# Gallus gallus DOCK1 Uncharacterized protein

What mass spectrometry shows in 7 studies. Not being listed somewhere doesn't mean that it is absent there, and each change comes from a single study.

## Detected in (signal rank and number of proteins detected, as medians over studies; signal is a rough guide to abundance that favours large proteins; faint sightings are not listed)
- brain  no. 1200 of 6300 (1 study)
- chondrogenic micromass culture  no. 1900 of 5900 (1 study)
- embryonic fibroblasts  no. 1200 of 2300 (1 study)
- bursa of Fabricius (Gallus gallus with Reticuloendotheliosis virus)  no. 2300 of 5600 (1 study)
- midbrain  no. 3000 of 5800 (1 study)
- liver  no. 3400 of 5300 (1 study)

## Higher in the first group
- chondrogenic micromass cultures from chicken embryonic limb bud chondroprogenitor cells | day 6 vs day 1 of chondrogenic culture | 1.5-fold (n=3)

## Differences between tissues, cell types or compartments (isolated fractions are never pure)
- Gallus gallus embryo cells | migrasomes (collagen) vs cell body | 1.6-fold higher (n=3)